## INP53, Polyphosphatidylinositol phosphatase INP53 in Saccharomyces cerevisiae

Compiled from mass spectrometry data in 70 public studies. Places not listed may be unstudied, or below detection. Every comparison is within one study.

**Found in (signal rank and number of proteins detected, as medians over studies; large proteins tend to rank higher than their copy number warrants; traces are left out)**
  cultured cells | #1200 of 3300 (64 studies, middle half 920 to 1600)
  colonies | #1600 of 2500 (1 study)
  meiotic cells | #1800 of 2600 (1 study)

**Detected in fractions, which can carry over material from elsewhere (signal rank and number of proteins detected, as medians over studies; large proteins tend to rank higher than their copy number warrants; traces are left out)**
  cultured cells, crude membranes | #120 of 3500 (1 study)
  cultured cells, 78,000 g pellet | #610 of 2800 (1 study)
  cultured cells, 24,000 g pellet | #710 of 3400 (1 study)
  cultured cells, carbonate-washed membranes | #750 of 2900 (1 study)
  cultured cells, 12,000 g pellet | #1000 of 3600 (1 study)

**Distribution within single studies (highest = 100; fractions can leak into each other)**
  fractions of cultured cells: crude membranes 100, whole 49, ER membranes, Rtn1 immunoisolation 32, carbonate-washed membranes 26
  fractions of cultured cells: 30 kDa filter retentate 100, 50 kDa filter retentate 48, 100 kDa filter retentate 24
  fractions of cultured cells: 78,000 g pellet 100, 24,000 g pellet 100, 12,000 g pellet 70, 6,000 g pellet 36, down to cytosol 25

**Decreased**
  oleate vs glucose as carbon source — whole cells of Saccharomyces cerevisiae strain BY4741 — 1.7× (n=4)

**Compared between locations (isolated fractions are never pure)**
  Elo3-isolated ER membranes vs whole cell lysate — Saccharomyces cerevisiae cells expressing Elo3 bait grown in SCD complete medium — 2.1× lower (n=3)
  Rtn1-isolated ER membranes vs whole cell lysate — Saccharomyces cerevisiae cells expressing Rtn1 bait grown in SCD complete medium — 1.9× lower (n=3)

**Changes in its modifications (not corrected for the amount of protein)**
  S1035 phosphorylation (Q12271): 8 days of starvation vs exponential growth, both untreated — Saccharomyces cerevisiae cells grown in SD medium — 3.1× lower (n=3)
  S1038 phosphorylation (Q12271): nitrogen starvation vs exponential growth, wild type — Saccharomyces cerevisiae wild-type cells grown in synthetic dextrose complete medium — 2.3× lower (n=6)
  S1039 phosphorylation (Q12271): nitrogen starvation vs exponential growth, wild type — Saccharomyces cerevisiae wild-type cells grown in synthetic dextrose complete medium — 3.4× lower (n=6)
  S454 phosphorylation (Q12271): rapamycin for 1 h vs untreated, in npr1 deletion cells — Saccharomyces cerevisiae cells grown in synthetic dextrose complete medium — 3.2× higher (n=3)
  S954 phosphorylation (Q12271): nitrogen starvation vs exponential growth, wild type — Saccharomyces cerevisiae wild-type cells grown in synthetic dextrose complete medium — 1.7× lower (n=6)
  S986 phosphorylation (Q12271): 8 days of starvation vs exponential growth, both untreated — Saccharomyces cerevisiae cells grown in SD medium — 2.2× lower (n=3)
  S986 phosphorylation (Q12271): heat shock vs exponential growth, both untreated — Saccharomyces cerevisiae cells grown in SD medium — 9.2× lower (n=3)
  S995 phosphorylation (Q12271): nitrogen starvation vs exponential growth, wild type — Saccharomyces cerevisiae wild-type cells grown in synthetic dextrose complete medium — 1.8× lower (n=6)
  T1061 phosphorylation (Q12271): rim15 deletion vs wild type, both treated with rapamycin for 1 h — Saccharomyces cerevisiae cells grown in synthetic dextrose complete medium — 3.1× lower (n=3)
  T1061 phosphorylation (Q12271): rapamycin for 1 h vs untreated, in npr1 deletion cells — Saccharomyces cerevisiae cells grown in synthetic dextrose complete medium — 2.4× higher (n=3)
  T1061 phosphorylation (Q12271): starvation vs exponential growth — Saccharomyces cerevisiae BY4741 cells — 10× higher (n=2)
  T1105 phosphorylation (Q12271): nitrogen starvation vs exponential growth, wild type — Saccharomyces cerevisiae wild-type cells grown in synthetic dextrose complete medium — 2.2× lower (n=6)
  T956 phosphorylation (Q12271): nitrogen starvation vs exponential growth, wild type — Saccharomyces cerevisiae wild-type cells grown in synthetic dextrose complete medium — 1.6× lower (n=6)
  T988 phosphorylation (Q12271): 8 days of starvation vs exponential growth, both untreated — Saccharomyces cerevisiae cells grown in SD medium — 25× higher (n=3)
  T988 phosphorylation (Q12271): starvation vs exponential growth — Saccharomyces cerevisiae BY4741 cells — 130× higher (n=2)